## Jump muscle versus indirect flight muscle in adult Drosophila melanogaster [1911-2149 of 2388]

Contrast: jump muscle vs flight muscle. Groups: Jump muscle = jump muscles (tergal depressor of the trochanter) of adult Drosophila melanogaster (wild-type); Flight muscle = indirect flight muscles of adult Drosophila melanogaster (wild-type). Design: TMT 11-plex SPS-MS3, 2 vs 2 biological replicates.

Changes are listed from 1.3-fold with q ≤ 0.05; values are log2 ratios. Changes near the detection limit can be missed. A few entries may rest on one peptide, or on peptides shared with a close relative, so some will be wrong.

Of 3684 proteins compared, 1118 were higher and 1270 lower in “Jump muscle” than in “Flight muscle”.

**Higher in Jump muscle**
Past1 (AT21416p) [Q8T8W3]: +0.5, 2/2 agree; A0A1B2AK09 (GEO13293p1): +0.5, 2/2 agree; Dmel\CG5080 (LD34147p) [Q7K3E2]: +0.5, 2/2 agree; Cpr49Ah (Cuticular protein 49Ah) [A1Z8Z7]: +0.5, 2/2 agree; Snx3 (Sorting nexin-3) [Q9VG51]: +0.5, 2/2 agree; Spn43Ab (FI01422p) [A1Z6V5]: +0.5, 2/2 agree; Vdup1 (FI21816p1) [Q0E8K8]: +0.5, 2/2 agree; Dmel\CG16721 (LD23868p) [Q9W461]: +0.5, 2/2 agree; alt (Aluminum tubes, isoform A) [Q9VEH0]: +0.5, 2/2 agree; BG:DS00365.3 (Carboxypeptidase) [Q9VJN0]: +0.5, 2/2 agree; SerRS (serine--tRNA ligase) [Q9VQL1]: +0.5, 2/2 agree; CG4098 (SD14666p) [Q8MQV8]: +0.5, 2/2 agree; Arpc5 (Actin-related protein 2/3 complex subunit 5) [Q9VQD8]: +0.5, 2/2 agree; Stt3A (Catalytic subunit 3A of the oligosaccharyltransferase complex, isoform A) [Q9VRE0]: +0.5, 2/2 agree; ps (RNA-binding protein Pasilla) [A0A0B4KGY6]: +0.5, 2/2 agree; bsk (Mitogen-activated protein kinase) [E1JHD6]: +0.5, 2/2 agree; Dlic (Dynein light intermediate chain, isoform A) [Q9VZ20]: +0.5, 2/2 agree; vir-1 (FI07211p) [Q0E8R1]: +0.5, 2/2 agree; Sec61alpha-RA (LP19279p) [F0JAP1]: +0.5, 2/2 agree; Dmel\CG3061 (RH07106p) [Q9VFP0]: +0.5, 2/2 agree; 151967_at (Aminomethyltransferase) [Q9VKR4]: +0.5, 2/2 agree; A0A1B2AJZ5 (GEO12660p1): +0.5, 2/2 agree; Vha55 (Vacuolar H[+]-ATPase 55kD subunit, isoform C) [E1JIJ5]: +0.5, 2/2 agree; ca (Claret, isoform A) [Q9VAG5]: +0.5, 2/2 agree.
Sgt (LD24721p) [Q9VJD4]: +0.5, 2/2 agree; lcs (La costa) [O61351]: +0.5, 2/2 agree; Yp2 (Yolk protein 2, isoform B) [X2JB25]: +0.5, 2/2 agree; Bsg (Basigin, isoform G) [Q7KTJ7]: +0.5, 2/2 agree; Klc (Kinesin light chain, isoform B) [M9PF24]: +0.5, 2/2 agree; CG6766 (Endoplasmic reticulum lectin 1) [Q8MQY6]: +0.5, 2/2 agree; Der-1 (Derlin) [M9PBP5]: +0.5, 2/2 agree; Dmel\CG9312 (GH09754p) [Q9VFR4]: +0.5, 2/2 agree; Dmel\CG17514 (Lethal (3) 80Fj, isoform A) [Q7PLL6]: +0.5, 2/2 agree; CCT2 (Chaperonin containing TCP1 subunit 2) [Q9W392]: +0.5, 2/2 agree; lic (Licorne) [O62602]: +0.5, 2/2 agree; TepII (Thiolester containing protein II, isoform E) [A0ZWP7]: +0.5, 2/2 agree; put (Serine/threonine-protein kinase receptor) [Q24468]: +0.5, 2/2 agree; Idgf2 (Imaginal disc growth factor 2, isoform B) [D4G7B1]: +0.5, 2/2 agree; Ostm1 (GH26007p) [Q95SH7]: +0.5, 2/2 agree; Rpt3 (26S proteasome regulatory complex subunit p48A) [Q9V405]: +0.5, 2/2 agree; Ubc4 (Ubiquitin conjugating enzyme 4, isoform B) [X2JAX3]: +0.5, 2/2 agree; CG6061 (RE32583p) [A8WHL0]: +0.5, 2/2 agree; Obp19d (Odorant binding protein 19d) [E2DCD5]: +0.5, 2/2 agree; Klp10A (Kinesin-like protein) [A4V4A1]: +0.5, 2/2 agree; Vps2 (RH72336p) [Q9VBI3]: +0.5, 2/2 agree; cmet (Kinesin-like kinetochore motor protein CENP-meta) [Q9NCG0]: +0.5, 2/2 agree; Scp2 (Calcium-binding protein) [O16158]: +0.5, 2/2 agree; ORF (ORF) [Q8I7Q1]: +0.5, 2/2 agree.
A0A1B2AK92 (GEO12601p1): +0.5, 2/2 agree; CG32068-RB (RH18256p) [F3YDM3]: +0.5, 2/2 agree; Arpc4 (Actin-related protein 2/3 complex subunit 4) [Q9VMH2]: +0.5, 2/2 agree; CG17041 (IP18102p) [A2RVI0]: +0.5, 2/2 agree; Su(fu) (Suppressor of fused homolog) [Q9VG38]: +0.5, 2/2 agree; nudC (Nuclear migration protein nudC) [Q9VVA6]: +0.5, 2/2 agree; ALiX (ALG-2 interacting protein X) [Q9VB05]: +0.5, 2/2 agree; CCT3 (T-complex protein 1 subunit gamma) [A4V303]: +0.5, 2/2 agree; Cda4 (Chitin deacetylase-like 4) [Q9VR69]: +0.5, 2/2 agree; mys (Integrin beta) [X2JAU0]: +0.5, 2/2 agree; CTPsyn (CTP synthase) [X2JCY2]: +0.5, 2/2 agree; Dmel\CG11134 (Probable methylthioribulose-1-phosphate dehydratase) [M9PEI9]: +0.5, 2/2 agree; Vha26 (Vacuolar H[+]-ATPase 26kD subunit, isoform C) [A0A0B4LGS4]: +0.5, 2/2 agree; egl (Egalitarian, isoform B) [Q9W1K4]: +0.5, 2/2 agree; CG31879 (LD45607p) [Q7KTG0]: +0.5, 2/2 agree; AcCoAS (Acetyl-coenzyme A synthetase) [Q59E09]: +0.5, 2/2 agree; Hsc70-4 (Heat shock protein cognate 4, isoform G) [C7LA75]: +0.5, 2/2 agree; 14-3-3epsilon-RD (AT09839p) [D3DMY5]: +0.5, 2/2 agree; Dmel\CG1513 (Oxysterol-binding protein) [A0A0B4KEI3]: +0.5, 2/2 agree; Cpr12A (Cuticular protein 12A) [Q9VYC1]: +0.5, 2/2 agree; Faa (Fumarylacetoacetase) [Q9VZI8]: +0.5, 2/2 agree; Rap2l (small monomeric GTPase) [O96692]: +0.5, 2/2 agree; Ykt6 (LD34211p) [Q9W3M8]: +0.5, 2/2 agree; GckIII (non-specific serine/threonine protein kinase) [Q8IGS1]: +0.5, 2/2 agree.
Dsp1 (Dorsal switch protein 1, isoform F) [B7Z0Z0]: +0.5, 2/2 agree; l(2)gd1 (Lethal (2) giant discs 1, isoform B) [M9NEZ0]: +0.5, 2/2 agree; mib2 (RING-type E3 ubiquitin transferase) [Q9VJ14]: +0.4, 2/2 agree; Pp2B-14D (Serine/threonine-protein phosphatase) [M9NE01]: +0.4, 2/2 agree; zda (Peptidylprolyl isomerase) [Q7K3D4]: +0.4, 2/2 agree; scramb2 (Phospholipid scramblase) [Q9VZW1]: +0.4, 2/2 agree; Argk (Arginine kinase, isoform E) [A8JNP2]: +0.4, 2/2 agree; CG4213 (AT10315p) [Q8MSP0]: +0.4, 2/2 agree; PpV (Serine/threonine-protein phosphatase) [M9PGI3]: +0.4, 2/2 agree; TyrRS (Tyrosine--tRNA ligase) [Q9VV60]: +0.4, 2/2 agree; A0A1B2AJA9 (GEO07782p1): +0.4, 2/2 agree; Dmel\CG15347 (RH03540p) [Q9W3F3]: +0.4, 2/2 agree; mask (Multiple ankyrin repeats single KH domain, isoform E) [A0A0B4KHR8]: +0.4, 2/2 agree; CG1055 (Smallish, isoform F) [E2QCZ8]: +0.4, 2/2 agree; Dmel\CG5787 (LD23647p) [Q9VK59]: +0.4, 2/2 agree; Henna (Henna mutant bp) [B0LQU2]: +0.4, 2/2 agree; CG34424-RA (5-formyltetrahydrofolate cyclo-ligase) [C6TP39]: +0.4, 2/2 agree; fmt (Uncharacterized protein, isoform B) [M9PEB1]: +0.4, 2/2 agree; UbcE2H (CG2257) [Q2XYF2]: +0.4, 2/2 agree; Vamp7 (Vesicle-associated membrane protein 7) [Q7JYX5]: +0.4, 2/2 agree; elm (LD19356p) [Q7K107]: +0.4, 2/2 agree; Mtor (Megator, isoform B) [A0A0B4KFE9]: +0.4, 2/2 agree; Dmel\CG18135 (Uncharacterized protein, isoform C) [Q86BJ0]: +0.4, 2/2 agree; alpha-Cat-RA (FI19832p1) [I1WYI4]: +0.4, 2/2 agree.
RhoGDI (Rho GDP-dissociation inhibitor 3) [Q9VW59]: +0.4, 2/2 agree; CG10011 (SD03956p) [Q8T4F8]: +0.4, 2/2 agree; Dmel\CG12576 (Uncharacterized protein, isoform B) [Q8IQ25]: +0.4, 2/2 agree; CG14762-RA (RT10125p) [E1NZE3]: +0.4, 2/2 agree; CCT6 (Chaperonin containing TCP1 subunit 6) [Q9VXQ5]: +0.4, 2/2 agree; A0A1B3Q3R0 (GEO09668p1): +0.4, 2/2 agree; Dmel\CG6225 (RE14195p) [Q9VG44]: +0.4, 2/2 agree; Cpr57A (Cuticular protein 57A, isoform A) [Q7K5J8]: +0.4, 2/2 agree; CG13455 (AT01633p) [Q8T4F3]: +0.4, 2/2 agree; by (Blistery, isoform A) [Q9VHC3]: +0.4, 2/2 agree; Cpsf6 (Uncharacterized protein, isoform B) [M9NF33]: +0.4, 2/2 agree; BicD (Bicaudal D, isoform D) [M9PDB8]: +0.4, 2/2 agree; Uch-L5 (Ubiquitin carboxyl-terminal hydrolase) [Q9XZ61]: +0.4, 2/2 agree; futsch (Futsch, isoform F) [M9NGG5]: +0.4, 2/2 agree; Prosbeta5 (Proteasome subunit beta) [Q9NHX7]: +0.4, 2/2 agree; daed (Daedalus, isoform A) [Q95TS8]: +0.4, 2/2 agree; Dmel\CG15080 (Mucin-5AC) [A1ZBD8]: +0.4, 2/2 agree; Dip-C (Dipeptidase C, isoform A) [Q9VG79]: +0.4, 2/2 agree; casp (Caspar, isoform C) [A0A0B4LFH2]: +0.4, 2/2 agree; Nlp (Nucleoplasmin, isoform B) [A0A0B4KI24]: +0.4, 2/2 agree; Dmel\CG17883 (RE60063p) [Q9W5H8]: +0.4, 2/2 agree; GCS2alpha (Glucosidase II subunit alpha) [Q7KMM4]: +0.4, 2/2 agree; Dmel\CG9281 (ATP-binding cassette sub-family F member 2) [Q9VXR5]: +0.4, 2/2 agree; EndoB (Endophilin B, isoform A) [Q8SYD9]: +0.4, 2/2 agree.

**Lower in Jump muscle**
Dmel\CG10237 (MIP27352p) [Q8INW5]: -0.8, 2/2 agree; Q29QT3 (IP11908p): -0.8, 2/2 agree; Targ2 (GH17661p) [Q961L8]: -0.8, 2/2 agree; CG2907 (Ketoreductase domain-containing protein) [Q8IPP8]: -0.8, 2/2 agree; BcDNA:LP11469 (RING-type E3 ubiquitin transferase) [A0A0B4LHA6]: -0.8, 2/2 agree; obst-A (LD43683p) [Q9VR79]: -0.8, 2/2 agree; CG9416-PA (FXNA-like protease) [Q8MT48]: -0.8, 2/2 agree; betaggt-I (Beta subunit of type I geranylgeranyl transferase, isoform A) [Q24173]: -0.8, 2/2 agree; CG17014 (LD01461p) [Q95RY2]: -0.8, 2/2 agree; Lnk (Lnk, isoform E) [A0A0B4LHS0]: -0.8, 2/2 agree; Sccpdh1 (AT14148p) [Q9VN86]: -0.8, 2/2 agree; CG30410 (ribose-5-phosphate isomerase) [A9UNB7]: -0.8, 2/2 agree; Dmel\CG8080 (NAD kinase 2, mitochondrial) [Q7JW73]: -0.8, 2/2 agree; Asx (Additional sex combs, isoform D) [A0A0B4KFN1]: -0.8, 2/2 agree; sea (Citrate transport protein) [Q7KSQ0]: -0.8, 2/2 agree; anon-WO0118547.139 (ATP synthase F1 subunit epsilon) [Q9W1R6]: -0.8, 2/2 agree; MtnA (Metallothionein A, isoform B) [A0A0B4KFM8]: -0.8, 2/2 agree; fw (Furrowed, isoform A) [Q9VYR4]: -0.8, 2/2 agree; Aos1 (Smt3 activating enzyme 1) [Q9VG70]: -0.8, 2/2 agree; CG30022;CG30023 (Persulfide dioxygenase ETHE1, mitochondrial) [Q86PD3]: -0.8, 2/2 agree; teq (Tequila, isoform G) [Q9VSU2]: -0.8, 2/2 agree; Spn43Ad (RE27547p) [Q8SYY7]: -0.8, 2/2 agree; Dmel\CG13144 (IP09348p) [Q9VKU4]: -0.8, 2/2 agree; Cpr62Bc (Cuticular protein 62Bc, isoform A) [Q9W077]: -0.8, 2/2 agree; Dmel\CG12567 (LD01937p) [Q7PLS1]: -0.8, 2/2 agree; Cht10 (Chitinase 10, isoform B) [M9PGH3]: -0.8, 2/2 agree.
CG18512 (RE02049p) [Q9W2Z6]: -0.8, 2/2 agree; Dmel\CG1850 (LP06106p) [A1Z6W6]: -0.8, 2/2 agree; Mmp1 (Matrix metalloproteinase 1) [Q9GTK3]: -0.8, 2/2 agree; Ppt1 (Palmitoyl-protein thioesterase 1) [S5WMX5]: -0.8, 2/2 agree; l(2)k14505 (GM08665p) [Q8T3M6]: -0.8, 2/2 agree; Elp6 (Elongator complex protein 6) [Q9VFW4]: -0.8, 2/2 agree; CG2164 (AT12234p) [Q8IHD6]: -0.8, 2/2 agree; Rab19 (Ras-related protein Rab-43) [O18339]: -0.8, 2/2 agree; ogre (Innexin) [M9PGW0]: -0.8, 2/2 agree; Sgs1 (Salivary gland secretion protein) [Q9Y0E8]: -0.8, 2/2 agree; ATPsynCF6 (ATP synthase-coupling factor 6, mitochondrial) [D1Z3A2]: -0.8, 2/2 agree; Rab14 (Rab14, isoform B) [Q86BK8]: -0.8, 2/2 agree; Dmel\CG1236 (Glyoxylate reductase/hydroxypyruvate reductase) [Q8I725]: -0.8, 2/2 agree; CT10168 (GH05102p) [Q9VR44]: -0.8, 2/2 agree; ClC-c (Chloride channel protein) [Q8IQN2]: -0.8, 2/2 agree; Rab5 (Ras-related protein Rab5) [Q9V3I2]: -0.8, 2/2 agree; Sema1b (Similar to semaphorin-I) [O44253]: -0.8, 2/2 agree; Lcp65Ac (Cuticle protein DCP2) [P92181]: -0.8, 2/2 agree; GstO2 (Glutathione S transferase O2, isoform B) [Q9VSL4]: -0.8, 2/2 agree; CG11030 (RE04093p) [Q8IGY8]: -0.8, 2/2 agree; Obsc (GH20492p) [Q7K4Z6]: -0.8, 2/2 agree; l(1)G0289 (LD40707p) [Q9W2V9]: -0.8, 2/2 agree; BcDNA:GH05731 (GH05731p) [Q9W308]: -0.8, 2/2 agree; mgl (Megalin, isoform A) [A8JTM7]: -0.8, 2/2 agree; l(1)G0196 (Inositol hexakisphosphate and diphosphoinositol-pentakisphosphate kinase) [X2JCY0]: -0.8, 2/2 agree; Dmel\CG5068 (Protein phosphatase methylesterase 1) [Q95R98]: -0.7, 2/2 agree.
Rab10 (LD39986p) [O15971]: -0.7, 2/2 agree; mRpL48 (Mitochondrial ribosomal protein L48, isoform A) [Q9VQ35]: -0.7, 2/2 agree; Spn31A (MIP05602p) [Q9VL44]: -0.7, 2/2 agree; A0A1B2AJC2 (Small nuclear ribonucleoprotein Sm D2): -0.7, 2/2 agree; BcDNA:RH09070 (RH09070p) [Q9W4U2]: -0.7, 2/2 agree; CG15216 (Uncharacterized protein, isoform G) [R9PY70]: -0.7, 2/2 agree; Mlf (Myelodysplasia/myeloid leukemia factor, isoform G) [A0A0B4K807]: -0.7, 2/2 agree; SelR (Peptide-methionine (R)-S-oxide reductase) [D3DMP0]: -0.7, 2/2 agree; Ccp84Aa (Ccp84Aa) [Q9V3L8]: -0.7, 2/2 agree; Gs2 (Glutamine synthetase) [X2JDA5]: -0.7, 2/2 agree; sni (LD36273p) [Q9W3H4]: -0.7, 2/2 agree; Bet3 (Trafficking protein particle complex subunit) [Q9VSY8]: -0.7, 2/2 agree; AOX3 (Aldehyde oxidase 3, isoform A) [Q9VF51]: -0.7, 2/2 agree; wmd (Serine-threonine kinase receptor-associated protein) [Q9W1N4]: -0.7, 2/2 agree; CDase (Ceramidase, isoform B) [A4V3N7]: -0.7, 2/2 agree; Ar5 (LD24679p) [Q9VHX4]: -0.7, 2/2 agree; eIF1A (Eukaryotic translation initiation factor 1A) [Q9NJB4]: -0.7, 2/2 agree; GalT4 (LD29807p) [Q9VLS8]: -0.7, 2/2 agree; CG13191 (LYR motif-containing protein 2) [Q6IGM9]: -0.7, 2/2 agree; Lipt1 (LD05679p) [Q8SX78]: -0.7, 2/2 agree; grsm (GH27579p) [Q9V3D8]: -0.7, 2/2 agree; Rab4 (Rab4 protein) [Q7KY04]: -0.7, 2/2 agree; nw (MIP03875p) [C3KGN2]: -0.7, 2/2 agree; Amy-p (Alpha-amylase) [Q2VYA1]: -0.7, 2/2 agree; Dmel\CG34205 (Cuticle protein 16.5-like) [Q9W287]: -0.7, 2/2 agree; A0A1B2AKN2 (GEO02470p1): -0.7, 2/2 agree.
CROT (Carnitine O-octanoyltransferase, isoform A) [Q9VB02]: -0.7, 2/2 agree; A0A1B2AJS4 (Nuclear cap-binding protein subunit 2): -0.7, 2/2 agree; cg16820 (GH15921p) [Q9VK11]: -0.7, 2/2 agree; Cpr47Eb (Cuticular protein 47Eb) [Q7K0A2]: -0.7, 2/2 agree; CG12262 (Medium-chain specific acyl-CoA dehydrogenase, mitochondrial) [G3KKP7]: -0.7, 2/2 agree; Q4QPP7 (AT18582p): -0.7, 2/2 agree; Dd (Dullard, isoform B) [X2JCV6]: -0.7, 2/2 agree; A0A1B2AK04 (GEO07979p1): -0.7, 2/2 agree; Smp-30 (Smp-30 protein) [D9HRW5]: -0.7, 2/2 agree; mor (Moira, isoform B) [A0A0B4JDA0]: -0.7, 2/2 agree; Rheb (Uncharacterized protein Rheb) [H1ZYG4]: -0.7, 2/2 agree; Jupiter-RD (FI07631p) [B5RJ67]: -0.7, 2/2 agree; Wdr20 (WD repeat-containing protein 20 homolog) [Q9VBC4]: -0.7, 2/2 agree; sdr2 (Uncharacterized protein, isoform B) [A0A0B4LGL5]: -0.7, 2/2 agree; Ccm3 (Cerebral cavernous malformation 3) [Q9VF70]: -0.7, 2/2 agree; Dmel\CG10175 (carboxylesterase) [A0A0B4LHM3]: -0.7, 2/2 agree; Dmel\CG10911 (RE12410p) [Q7JW48]: -0.7, 2/2 agree; Dmel\CG11594 (FGGY carbohydrate kinase domain-containing protein) [Q9VZJ8]: -0.7, 2/2 agree; Clect27 (C-type lectin 27kD, isoform A) [Q8SZK9]: -0.7, 2/2 agree; GstE7 (LD04004p) [Q8MR33]: -0.7, 2/2 agree; Tep4 (Thioester-containing protein 4, isoform A) [Q9VIT9]: -0.7, 2/2 agree; Dmel\CG10184 (LD34157p) [Q9VCK6]: -0.7, 2/2 agree; Dmel\CG32640 (J domain-containing protein) [Q8I079]: -0.7, 2/2 agree; Ugt36E1 (UDP-glucuronosyltransferase) [Q9VJ45]: -0.7, 2/2 agree; Acaa (HL08109p) [Q9VL70]: -0.7, 2/2 agree; mu2 (PAX-interacting protein 1) [Q95RC8]: -0.7, 2/2 agree.
fbp (Fructose-1,6-bisphosphatase) [Q9VIS3]: -0.7, 2/2 agree; ZnT49B (Proton-coupled zinc antiporter SLC30A9, mitochondrial) [A1Z936]: -0.7, 2/2 agree; RpL11 (Ribosomal protein L11, isoform B) [A0A0B4LGZ5]: -0.7, 2/2 agree; Atg8a (Autophagy-related 8a, isoform A) [Q9W2S2]: -0.7, 2/2 agree; Naam (nicotinamidase) [Q9VDU7]: -0.7, 2/2 agree; Chc (Clathrin heavy chain) [X2JC31]: -0.7, 2/2 agree; CG2159 (GH16843p) [Q8I941]: -0.7, 2/2 agree; GstE13 (Glutathione S transferase E13, isoform A) [Q7JVI6]: -0.7, 2/2 agree; Dmel\CG13044 (LP19160p) [Q9VV23]: -0.7, 2/2 agree; Aven (Apoptosis and caspase activation inhibitor, isoform A) [Q9VYK8]: -0.7, 2/2 agree; Jheh2 (Epoxide hydrolase) [Q7KB18]: -0.7, 2/2 agree; AIMP2 (AaRS-interacting multifunctional protein 2, isoform B) [Q8T060]: -0.7, 2/2 agree; AdenoK (LP07155p) [Q86NZ5]: -0.7, 2/2 agree; Dmel\CG14770 (GEO13396p1) [Q9W5A2]: -0.7, 2/2 agree; Dmel\CG6607 (AT25567p) [Q9VC66]: -0.7, 2/2 agree.